Tmem147 (BOS complex subunit TMEM147) in Mus musculus

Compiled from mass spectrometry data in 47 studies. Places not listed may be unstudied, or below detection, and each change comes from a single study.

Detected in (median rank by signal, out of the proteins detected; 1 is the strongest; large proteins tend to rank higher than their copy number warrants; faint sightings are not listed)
* cardiomyocytes — no. 1600 of 5500 (1 study)
* gastric epithelial cells — no. 1900 of 4400 (1 study)
* primary neurons — no. 3300 of 9200 (1 study)
* brain endothelial cells — no. 3700 of 7200 (1 study)
* brown adipose tissue — no. 3400 of 6100 (3 studies, 2800 to 5000)
* cortical neurons — no. 3700 of 6900 (1 study)
* spinal cord stem cell cultures — no. 3900 of 7700 (1 study)
* NIH-3T3 cells — no. 3900 of 6800 (1 study)
* intestinal epithelial cells — no. 4000 of 7300 (1 study)
* skeletal muscle — no. 3800 of 6600 (2 studies, 3200 to 4500)
* testis — no. 4300 of 8400 (1 study)
* embryonic stem cells — no. 3800 of 6100 (2 studies, 2900 to 4600)
* embryonic fibroblasts — no. 4300 of 7700 (5 studies, 4000 to 6000)
* B16-F10 cells — no. 4300 of 7400 (1 study)
* colon — no. 5000 of 9400 (2 studies, 4200 to 5900)
* splenic red pulp macrophages — no. 4200 of 6400 (1 study)
* liver — no. 4100 of 6200 (11 studies, middle half 3500 to 4400)
* subcutaneous adipose tissue — no. 4900 of 8700 (1 study)
* kidney — no. 4400 of 7000 (4 studies, 3000 to 4700)
* brain — no. 4300 of 6700 (2 studies, 3800 to 4900)
* pancreas — no. 4600 of 7400 (2 studies)
* cultured microglia — no. 4500 of 7000 (1 study)
* visceral adipose tissue — no. 5100 of 8700 (1 study)
* ovary — no. 4900 of 7900 (1 study)
* IMG microglial cells — no. 4900 of 7800 (2 studies, 4800 to 5100)
* thoracic aorta — no. 5200 of 7900 (1 study)
* BV-2 cells — no. 5400 of 8100 (1 study)
* intestine — no. 5600 of 8000 (1 study)
* spleen — no. 5800 of 8700 (2 studies, 5700 to 5900)

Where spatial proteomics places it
* endoplasmic reticulum and golgi apparatus — E14TG2a cells

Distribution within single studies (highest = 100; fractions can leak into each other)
* fractions of 4T1 cells: motile vesicles 100, 2800 g pellet 87, blebbisomes 68, large extracellular vesicles 22

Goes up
* B cells purified from lymph nodes of adult C57BL/6 mice | anti-CD40 + IL-4 (40 h) vs naive | 1.8x (n=3)
* B cells purified from lymph nodes of adult C57BL/6 mice | anti-IgM + anti-CD40 (40 h) vs naive | 1.9x (n=3)
* B cells purified from lymph nodes of adult C57BL/6 mice | anti-IgM + anti-CD40 + IL-4 (40 h) vs naive | 2.1x (n=3)
* B cells purified from lymph nodes of adult C57BL/6 mice | anti-IgM + IL-4 (40 h) vs naive | 1.8x (n=3)
* in vitro activated cytotoxic T lymphocytes from mouse, maintained in IL-2 | Usp30 knockout vs wild type, IL-2 maintained | 2.4x (n=4)
* in vitro activated cytotoxic T lymphocytes from mouse, maintained in IL-2 | Usp30 knockout vs wild type, both restimulated with anti-CD3 for 4.5 h | 1.8x (n=4)
* in vitro activated cytotoxic T lymphocytes from mouse, maintained in IL-2 | cycloheximide vs none, during 4.5 h anti-CD3 restimulation, wild type | 1.9x (n=4)
* mouse embryonic fibroblasts and early iPSC colonies during reprogramming with Yamanaka factors | CYLD-deficient vs wild-type, day 3 of reprogramming | 2x (n=3)
* murine T cells | hypoxia vs normoxia, wild type | 1.6x (n=4)

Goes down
* oocyte-like cells (mini-oocytes) induced in culture from mouse embryonic stem cells vs fully grown oocytes collected from ovaries of mice | 4F mini-oocytes (day 21) vs in vivo fully grown oocytes | 1.7x (n=3)

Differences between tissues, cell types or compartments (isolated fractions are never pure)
* extracellular vesicles from mouse 4T1 breast cancer cells | MoVes vs small EVs | quantified only in MoVes (n=3)
* extracellular vesicles from mouse 4T1 breast cancer cells | MoVes vs large EVs | 3.9x higher (n=3)